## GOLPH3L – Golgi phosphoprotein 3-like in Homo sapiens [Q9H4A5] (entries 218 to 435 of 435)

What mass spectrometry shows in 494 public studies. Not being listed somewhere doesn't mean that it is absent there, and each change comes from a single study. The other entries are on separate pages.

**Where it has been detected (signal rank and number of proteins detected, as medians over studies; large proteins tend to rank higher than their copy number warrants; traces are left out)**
- MV4-11 cells; rank 4200 of 8100 (2 studies, 3700 to 4700)
- SH-SY5Y cells; rank 4000 of 7500 (9 studies, middle half 3600 to 4400)
- TT cells; rank 4200 of 8100 (1 study)
- THP-1 cells (Homo sapiens with Semliki Forest virus); rank 3300 of 4900 (1 study)
- organotypic epidermis; rank 3800 of 6700 (1 study)
- Huh7 cells (Homo sapiens with SARS coronavirus); rank 3800 of 6500 (1 study)
- A375R cells; rank 3500 of 5600 (1 study)
- liver; rank 3700 of 6000 (4 studies, 2300 to 4200)
- MD55A3 cells; rank 4100 of 7700 (1 study)
- vertebra; rank 3600 of 5700 (1 study)
- bronchoalveolar lavage fluid; rank 3200 of 4600 (1 study)
- HaCaT cells; rank 4500 of 9000 (2 studies, 4400 to 4500)
- fibroblasts; rank 4100 of 7300 (3 studies, 3600 to 4400)
- ME-1 cells; rank 3600 of 5800 (1 study)
- brain microvascular endothelial cells; rank 3500 of 5300 (3 studies, 3200 to 4000)
- U1 cells (Homo sapiens with Human immunodeficiency virus 1); rank 3800 of 6400 (1 study)
- kidney; rank 3800 of 6400 (1 study)
- ML-2 cells; rank 3700 of 5800 (1 study)
- neural progenitor cells; rank 3900 of 6700 (2 studies, 3600 to 4300)
- MEG-01 cells; rank 4100 of 7300 (2 studies, 3800 to 4400)
- HEL92.1.7 cells; rank 3700 of 5800 (1 study)
- gingival fibroblasts (Homo sapiens with Human alphaherpesvirus 1); rank 3500 of 5200 (1 study)
- OCI-Ly1 cells; rank 4300 of 7900 (1 study)
- Mono-Mac-6 cells; rank 3800 of 6000 (1 study)
- MOLM-13 cells; rank 3700 of 5800 (3 studies, 2000 to 5200)
- fibroblasts (Homo sapiens with human cytomegalovirus); rank 4000 of 6600 (1 study)
- MCF10A cells; rank 4100 of 7200 (5 studies, 3400 to 4600)
- A549 cells (Homo sapiens with Simian adenovirus Y25 with Severe acute respiratory syndrome coronavirus 2); rank 3900 of 6400 (1 study)
- A549-ACE2 cells; rank 3700 of 5700 (2 studies, 3200 to 4200)
- osteoblasts; rank 4100 of 7100 (1 study)
- retinal pigment epithelium; rank 4200 of 7100 (1 study)
- telencephalic organoids; rank 3800 of 5900 (1 study)
- A549-ACE2 cells (Homo sapiens with Severe acute respiratory syndrome coronavirus 2); rank 3800 of 5700 (2 studies, 3200 to 4300)
- SKM-1 cells; rank 3800 of 6000 (1 study)
- HL-60 cells; rank 3700 of 5500 (2 studies, 3600 to 3800)
- peripheral blood leukemia cells; rank 3700 of 5500 (1 study)
- iPSC-derived retinal pigment epithelium; rank 4300 of 7600 (1 study)
- head and neck squamous cell carcinoma tumor; rank 4800 of 9200 (1 study)
- OCI-AML5 cells; rank 3800 of 5900 (1 study)
- COR-L24 cells; rank 4600 of 8500 (1 study)
- MM6 cells; rank 3900 of 5900 (1 study)
- A549-hACE2 cells; rank 4100 of 6700 (1 study)
- RC-K8 cells; rank 4500 of 7800 (1 study)
- A549-hACE2 cells (Homo sapiens with Severe acute respiratory syndrome coronavirus 2); rank 4100 of 6700 (1 study)
- liver metastasis; rank 4200 of 7000 (1 study)
- pericytes; rank 4100 of 6500 (1 study)
- kidney tubular epithelial cells; rank 4900 of 9200 (1 study)
- RS4;11 cells; rank 3900 of 5800 (1 study)
- fibroblasts (Homo sapiens with Murine respirovirus); rank 4400 of 7300 (1 study)
- LPS141 cells; rank 4200 of 6600 (1 study)
- NCI-H2030 cells; rank 4500 of 7900 (1 study)
- SUM159PT cells; rank 4000 of 6000 (4 studies, 3500 to 4400)
- SD-1 cells; rank 3900 of 5700 (1 study)
- BT-474 cells; rank 4500 of 7700 (2 studies, 3600 to 5400)
- cancer-associated fibroblasts; rank 4200 of 6700 (2 studies, 4100 to 4200)
- Hep3B2.1-7 cells; rank 4200 of 6600 (1 study)
- MDA-MB-231-LM2 cells; rank 3800 of 5600 (1 study)
- tumor; rank 4100 of 6200 (1 study)
- HFFF2 cells (Homo sapiens with Human betaherpesvirus 5); rank 4300 of 6800 (1 study)
- THP-1 macrophages (Homo sapiens with Vaccinia virus); rank 4400 of 7200 (1 study)
- OV231 cells; rank 4400 of 7200 (1 study)
- CD8+ CAR-T cells; rank 4100 of 6400 (1 study)
- KBM-7 cells; rank 4500 of 7500 (1 study)
- KG-1a cells; rank 4000 of 6000 (1 study)
- umbilical vein endothelial cells; rank 4000 of 5900 (3 studies, 2000 to 4500)
- MOLT-4 cells; rank 4100 of 6100 (1 study)
- SW620 cells; rank 4500 of 7300 (2 studies, 4300 to 4600)
- H460 cells; rank 4200 of 6500 (1 study)
- glioblastoma cells; rank 4400 of 7200 (3 studies, 4400 to 4900)
- HFFF-TERT fibroblasts (Homo sapiens with human cytomegalovirus); rank 4500 of 7300 (1 study)
- bone marrow mesenchymal stromal cells; rank 4100 of 5800 (1 study)
- T-REx-293 cells; rank 5000 of 8900 (1 study)
- colorectal cancer organoids; rank 4200 of 6200 (1 study)
- SIG-M5 cells; rank 4100 of 5800 (1 study)
- NB4 cells; rank 4100 of 6000 (1 study)
- Ewing sarcoma cells; rank 4600 of 7300 (1 study)
- KG-1 cells; rank 4200 of 6000 (1 study)
- OCI-AML2 cells; rank 4200 of 6100 (1 study)
- giant cell tumor of bone cells; rank 4500 of 7000 (1 study)
- MIA PaCa-2 cells; rank 4400 of 6400 (4 studies, 3000 to 4700)
- K029A cells; rank 4300 of 6300 (1 study)
- placenta barrier model; rank 4600 of 7000 (1 study)
- osteosarcoma cells; rank 4600 of 7100 (1 study)
- LX-2 cells; rank 4700 of 7300 (2 studies, 4200 to 5200)
- jejunal enteroids; rank 4500 of 6700 (1 study)
- liver sinusoidal endothelial cells; rank 4500 of 6800 (1 study)
- SK-MEL-2 cells; rank 4900 of 8000 (1 study)
- HMy2.C1R cells; rank 4800 of 7700 (1 study)
- HFFF2 cells; rank 4500 of 6700 (1 study)
- SKOV3-IP1 cells; rank 4400 of 6300 (1 study)
- VCaP cells; rank 4700 of 7100 (1 study)
- WM239A cells; rank 4800 of 7200 (1 study)
- medulloblastoma; rank 5200 of 8200 (1 study)
- medulloblastoma tumor; rank 5200 of 8300 (1 study)
- EBC-1 cells; rank 4800 of 7100 (1 study)
- D283 Med cells; rank 5600 of 9600 (1 study)
- gastric cancer cell lines; rank 5000 of 7500 (1 study)
- pancreatic neuroendocrine neoplasm; rank 4900 of 7000 (1 study)
- 293T cells (Homo sapiens with Severe acute respiratory syndrome coronavirus 2); rank 5100 of 7600 (1 study)
- BE(2)-C cells; rank 5000 of 7400 (1 study)
- iPSC-derived macrophages; rank 5600 of 9100 (1 study)
- 293T cells; rank 5100 of 7600 (1 study)
- mammary xenograft tumor (Homo sapiens with Mus musculus); rank 5300 of 8100 (1 study)
- BLM cells; rank 5200 of 7700 (1 study)
- glioma stem cells; rank 5700 of 8500 (2 studies, 4700 to 6700)
- iPSC-derived dopaminergic neurons; rank 6100 of 8800 (1 study)

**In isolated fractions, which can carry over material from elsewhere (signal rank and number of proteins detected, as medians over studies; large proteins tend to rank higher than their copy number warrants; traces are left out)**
- P493-6 cells, membranes; rank 700 of 2700 (1 study)

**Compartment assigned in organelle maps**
- cytosol, including cytoskeleton (UniProt gives Golgi); HCC827 cells, NCI-H322 cells, U251 cells
- Golgi apparatus; U2OS cells, CFBE41o- cells

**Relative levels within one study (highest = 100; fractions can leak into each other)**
- HCC1187 cells 100, MCF7 cells 60, LCC2 cells 58, SK-BR-3 cells 55, down to HCC1937 cells 37
- induced pluripotent stem cells 100, foreskin fibroblasts 60, embryoid bodies 58
- THP-1 cells 100, UT-7 cells 99, PL-21 cells 91, SET-2 cells 66, down to MV4-11 cells 22
- TT cells 100, COR-L24 cells 84, SU.86.86 cells 35, KYSE-270 cells 27
- HEK293T cells 100, RPE1 cells 64, HCT116 cells 57, U2OS cells 41
- Hep3B cells 100, PLC/PRF/5 cells 72, PH5CH hepatocytes 57, Huh7 cells 53, down to HepG2 cells 28
- MCF7 cells 100, NCI-H1975 cells 89, A431 cells 80, Jurkat cells 67, down to BLM cells 24
- SW1990 cells 100, AsPC-1 cells 32, HPAC cells 31, MIA PaCa-2 cells 16, down to PANC-1 cells 5
- Hep3B cells 100, PLC/PRF/5 cells 72, PH5CH-LTm cells 63, PH5CH cells 57, down to HepG2 cells 28
- NCI-H1437 cells culture medium 100, NCI-H1975 cells culture medium 48, NCI-H23 cells culture medium 27
- fractions of neural stem cells: whole 100, cytosol 96, nucleus 46

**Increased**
- urban particulate matter (125 µg/mL, 24 h) vs unexposed [cytoplasmic fraction of human BEAS-2B bronchial epithelial cells]: 5.7-fold (n=3)
- triple-negative breast tumor vs matched adjacent non-tumor tissue [surgically resected breast tissue from patients with triple-negative breast cancer]: 2.4-fold (n=9)
- SARS-CoV-2 infection (24 h) vs mock [human Calu-3 cells]: 1.4-fold (n=3)
- differentiated cells vs stem cells [differentiated epithelial cells of human colon organoids grown in vitro vs stem cells of human colon organoids grown in vitro]: 1.7-fold (n=3)
- 1% O2 vs 20% O2 for 7 days [primary human coronary artery endothelial cells cultured for 7 days]: 2.1-fold (n=5)
- Torin plus ATR inhibitor vs Torin alone [cultured human cells (FamB set)]: 1.6-fold (n=4)
- FBL knockdown vs scrambled control, 96 h [cultured human cells]: 1.4-fold (n=3)
- conversion into adipocyte-like cells vs non-converted fibroblasts [normal human dermal fibroblasts cultured in vitro]: 3.8-fold (n=6)
- neoplastic parenchyma vs histologically healthy acinar parenchyma [microdissected parenchymal regions of pancreas from pancreatic ductal adenocarcinoma patients]: 2.2-fold (n=9)
- heat shock vs control [crude chromatin fraction of human HEK293 cells]: 3.2-fold (n=3)
- heat shock followed by recovery vs control [crude chromatin fraction of human HEK293 cells]: 2.2-fold (n=3)
- MG132 vs DMSO in complete medium [human HEK293T cells]: 2.5-fold (n=4)
- MG132 vs DMSO in cysteine-free medium [human HEK293T cells]: 2.5-fold (n=4)
- MVA infection with cytosine arabinoside (18 h) vs mock-infected [human HFFF-TERT telomerase-immortalised foreskin fibroblasts]: 1.3-fold (n=2)
- venetoclax-azacitidine resistant subline vs parental [human HL-60 acute myeloid leukemia cells]: 4.6-fold (n=4)
- 50 µM mitragynine (24 h) vs DMSO vehicle [human HT-29 colorectal adenocarcinoma cells]: 1.8-fold (n=5)
- dengue virus 2 infection vs mock, in empty-vector control cells [human Huh7.5 hepatoma cells transduced with lentivirus]: 2.2-fold (n=5)
- DMAG-17 (3 days) vs untreated [proliferative early-passage human IMR90 lung fibroblasts]: 2-fold (n=3)
- ATG12 knockout vs wild type [day-12 induced neurons derived from human H9 embryonic stem cells]: 1.5-fold (n=4)
- ATG12 knockout vs wild type [human H9 embryonic stem cell-derived induced neurons at day 20 of differentiation]: 1.6-fold (n=4)
- chronic BRAF-inhibitor resistant vs parental, both DMSO-treated [human K029A melanoma cells]: 1.7-fold (n=3)
- hepatocellular carcinoma tumor vs adjacent non-tumor tissue [liver tissue from patients with hepatocellular carcinoma]: 2.9-fold (n=124)
- TGF-β1 (10 days) vs untreated [human MCF10A cells]: 1.5-fold (n=2)
- DNMT3L knockout vs wild type [chromatin-enriched fraction of human H9 naive pluripotent stem cells]: 3.4-fold (n=3)
- JWJ-01-306 (5 days) vs DMSO [human pancreatic ductal adenocarcinoma cells]: 1.7-fold (n=3)
- sotorasib plus JWJ-01-306 vs sotorasib alone (5 days) [human pancreatic ductal adenocarcinoma cells]: 1.5-fold (n=3)
- PC3 prostate cancer cells vs benign RWPE-1 cells, both in MEM [human PC3 prostate cancer cells vs human RWPE-1 benign prostate epithelial cells]: 2.3-fold (n=3)
- hypoxia vs normoxia, both at pH 7.4 [human SW1222 colorectal cancer cells]: 1.7-fold (n=3)
- hypoxia vs normoxia, both at pH 6.4 [human SW1222 colorectal cancer cells]: 1.7-fold (n=3)
- type B3 thymoma vs type A thymoma [human thymus tissue]: quantified only in thymoma B3 (n=5)
- DON vs untreated [human U1 promonocytic cells latently infected with HIV-1]: 1.4-fold (n=3)
- DON plus prostratin vs untreated [human U1 promonocytic cells latently infected with HIV-1]: 1.3-fold (n=3)
- CPSF6 knockdown vs non-silencing control, both at 37 °C [human U-2 OS osteosarcoma cells]: 1.5-fold (n=4)
- CPSF6 knockdown vs non-silencing control, both at 39 °C [human U-2 OS osteosarcoma cells]: 1.5-fold (n=4)

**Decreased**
- STBD1 siRNA knockdown vs control siRNA [human clear cell renal cell carcinoma (ccRCC) cell line cells]: 2.1-fold (n=3)
- development group (neonates and infants) vs children and adults [brain microvessels isolated from post-mortem human cortex]: 2.5-fold (n=10)
- colorectal adenocarcinoma vs matched benign colonic mucosa [colorectal adenocarcinoma tissue of colorectal cancer patients vs colonic mucosa of colorectal cancer patients]: 1.8-fold (n=15)
- cortical organoids (IDMA medium) vs undifferentiated iPSCs [10-week cortical organoids differentiated from human induced pluripotent stem cells vs human induced pluripotent stem cells (UCLiOO017-A-1 line)]: 3.1-fold (n=3)
- embryoid bodies vs iPSCs [embryoid bodies differentiated from human hi12 iPSCs vs human hi12 induced pluripotent stem cells]: 1.7-fold (n=3)
- embryoid body differentiation vs undifferentiated stem cells [embryoid bodies differentiated from human H9 embryonic stem cells vs human H9 embryonic stem cells]: 1.5-fold (n=3)
- embryoid body differentiation vs undifferentiated stem cells [embryoid bodies differentiated from human HS980 embryonic stem cells vs human HS980 embryonic stem cells]: 1.3-fold (n=3)
- cycloheximide (100 µg/ml, 24 h) vs DMSO [human HEK293 cells]: 1.3-fold (n=3)
- CC-885 (1 µM, 24 h) vs DMSO [human HEK293 cells]: 1.3-fold (n=3)
- miR-34a vs negative control siRNA [human HEK293T cells]: 1.3-fold (n=5)
- abasic-modified miR-34a vs negative control siRNA [human HEK293T cells]: 1.3-fold (n=5)
- simvastatin (25 µM, 48 h) vs vehicle control [human HepG2 cells]: quantified only in control (n=3, technical repeats)
- narciclasine (24 h) vs DMSO [human HMC3 microglial cells]: 3-fold (n=3)
- induced hepatocytes vs iPSCs, both control [induced hepatocytes differentiated from human iPSCs in culture vs human induced pluripotent stem cells]: 2.6-fold (n=5)
- Ngn2-induced neurons (18 days) vs hiPSCs [human hiPSC-derived Ngn2-induced neurons vs human hiPSCs]: 7.5-fold (n=2)
- day 1 vs day 0 of neuronal differentiation [H9 human embryonic stem cells differentiating into induced neurons by NGN2 induction]: 1.7-fold (n=2)
- day 2 vs day 0 of neuronal differentiation [H9 human embryonic stem cells differentiating into induced neurons by NGN2 induction]: 2.3-fold (n=2)
- day 4 vs day 0 of neuronal differentiation [H9 human embryonic stem cells differentiating into induced neurons by NGN2 induction]: 3.6-fold (n=2)
- day 6 vs day 0 of neuronal differentiation [H9 human embryonic stem cells differentiating into induced neurons by NGN2 induction]: 4.3-fold (n=2); this study has 3 more such comparisons
- day 7 of neuronal induction vs undifferentiated iPSCs [human iPSC-derived cells carrying doxycycline-inducible NGN2, cultured feeder-free]: 3-fold (n=3)
- day 14 of neuronal induction vs undifferentiated iPSCs [human iPSC-derived cells carrying doxycycline-inducible NGN2, cultured feeder-free]: 2.8-fold (n=3)
- day 17 of differentiation vs day 0 [human induced pluripotent stem cells differentiated into keratinocytes in culture]: 1.6-fold (n=5)
- day 3 of neuronal differentiation vs undifferentiated iPSCs [human KOLF2.1J iPSCs differentiated into neurons in culture]: 3.4-fold (n=5)
- day 7 of neuronal differentiation vs undifferentiated iPSCs [human KOLF2.1J iPSCs differentiated into neurons in culture]: 6.5-fold (n=5)
- day 14 of neuronal differentiation vs undifferentiated iPSCs [human KOLF2.1J iPSCs differentiated into neurons in culture]: quantified only in day 0 (n=5)
- day 21 of neuronal differentiation vs undifferentiated iPSCs [human KOLF2.1J iPSCs differentiated into neurons in culture]: quantified only in day 0 (n=5)
- day 28 of neuronal differentiation vs undifferentiated iPSCs [human KOLF2.1J iPSCs differentiated into neurons in culture]: quantified only in day 0 (n=5)
- day 3 vs day 0 of doxycycline-induced NGN3 differentiation [human NGN3-inducible iPSC-derived neurons (NGN3m line) differentiated in culture]: 2.4-fold (n=3)
- day 7 of differentiation vs day 0 iPSCs [human Ff-I01 iPSCs differentiated into hepatocyte-like cells in 2D culture]: 1.7-fold (n=3)
- day 9 of differentiation vs day 0 iPSCs [human Ff-I01 iPSCs differentiated into hepatocyte-like cells in 2D culture]: 1.4-fold (n=3)
- day 11 of differentiation vs day 0 iPSCs [human Ff-I01 iPSCs differentiated into hepatocyte-like cells in 2D culture]: 1.5-fold (n=3)
- day 13 of differentiation vs day 0 iPSCs [human Ff-I01 iPSCs differentiated into hepatocyte-like cells in 2D culture]: 1.5-fold (n=3); this study has 2 more such comparisons
- heat shock (0 h recovery) vs mock shock [NP-40-soluble proteins of human K562 cells]: 1.4-fold (n=3)
- heat shock (2 h recovery) vs mock shock [NP-40-soluble proteins of human K562 cells]: 1.5-fold (n=3)
- heat shock (3 h recovery) vs mock shock [NP-40-soluble proteins of human K562 cells]: 1.5-fold (n=3)
- CD44 siRNA knockdown vs control [human MDA-MB-231 breast cancer cells]: 1.5-fold (n=3)
- JPH203 vs untreated [human MIA PaCa-2 pancreatic cancer cells]: 1.3-fold (n=3)
- 100 nM crenolanib vs DMSO control [human MOLM-14 acute myeloid leukemia cells]: 1.4-fold (n=3)
- crenolanib plus HPI-1 combination vs DMSO control [human MOLM-14 acute myeloid leukemia cells]: 1.4-fold (n=3)
- vvDD-IL15 vaccinia virus infection vs mock [human PANC-1 pancreatic carcinoma cells]: 1.3-fold (n=4)
- vvDD-IL2 vaccinia virus infection vs mock [human PANC-1 pancreatic carcinoma cells]: 1.3-fold (n=4)
- acinar cell carcinoma vs normal [formalin-fixed paraffin-embedded pancreas tissue from people]: 1.7-fold (n=9)
- 5 uM brequinar (7 days) vs DMSO [human PaTu-8902 pancreatic cancer cells]: 1.5-fold (n=3)
- 8 days vs 0 min of differentiation [human pluripotent stem cells differentiating into cerebral organoids]: 1.4-fold (n=4)
- PMA-differentiated M0 macrophages vs undifferentiated THP-1 monocytes [PMA-differentiated human THP-1 macrophages vs human THP-1 cells]: 2.8-fold (n=3)
- doxycycline withdrawal for 7 days vs doxycycline maintained for 7 days [human TREx-293 cells with conditional Ku70 knockout (endogenous Ku70 knocked out, Ku70-HA expressed under doxycycline control)]: 9.7-fold (n=3)
- aging vs control [human WI-38 fibroblast cells]: 1.7-fold

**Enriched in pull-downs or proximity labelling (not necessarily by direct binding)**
- GPER1-APEX2 proximity labelling vs APEX2-NES control [streptavidin pull-downs of biotinylated proteins from human HEK293T cells transiently expressing APEX2 fusion proteins]: 2.9-fold (n=3)
- GPER1-APEX2 with estradiol vs APEX2-NES control [streptavidin pull-downs of biotinylated proteins from human HEK293T cells transiently expressing APEX2 fusion proteins]: 3.5-fold (n=3)
- PP-2 probe (5 µM) vs null probe (20 µM) [biotin-azide Neutravidin pull-downs of photo-crosslinked probe-labelled proteins from human SJSA-1 cells]: quantified only in PP-2 probe (n=4)

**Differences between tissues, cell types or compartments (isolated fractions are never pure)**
- nucleus vs cytosol, resting cells [Homo sapiens CD4+ T cells]: 2.9-fold lower (n=3)
- membrane/organelle fraction vs cytosol, resting cells [Homo sapiens CD4+ T cells]: 1.9-fold lower (n=3)
- fibroblasts vs iPSCs [Homo sapiens]: 1.7-fold lower (n=3)
- foreskin fibroblasts vs H9 embryonic stem cells [Homo sapiens]: 1.6-fold lower (n=3)
- foreskin fibroblasts vs HS980 embryonic stem cells [Homo sapiens]: 1.5-fold lower (n=3)
- HepG2 cells vs PH5CH hepatocytes [Homo sapiens]: 2.1-fold lower (n=3)
- HLE cells vs PH5CH hepatocytes [Homo sapiens]: 1.5-fold lower (n=3)
- nucleus vs whole cell input [human neural stem cells]: 2-fold lower (n=4)
- nucleus vs cytosol [human neural stem cells]: 2.1-fold lower (n=4)
- RKO cells vs iPSCs [Homo sapiens]: 1.5-fold lower (n=3)

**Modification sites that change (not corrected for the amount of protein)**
- K124 acetylation (Q9H4A5): MS-275 (3 µM, 24 h) vs untreated [human HAP1 cells]: 1.7-fold higher (n=3)
- S112 phosphorylation (Q9H4A5): 10% serum (10 min) vs untreated [human HepG2 cells]: 13-fold lower (n=4)
- S32 phosphorylation (Q9H4A5): vvDD-IL2 vaccinia virus infection vs mock [human PANC-1 pancreatic carcinoma cells]: 2.1-fold higher (n=4)
- S38 phosphorylation (Q9H4A5): 8 days vs 0 min of differentiation [human pluripotent stem cells differentiating into cerebral organoids]: 1.3-fold lower (n=4)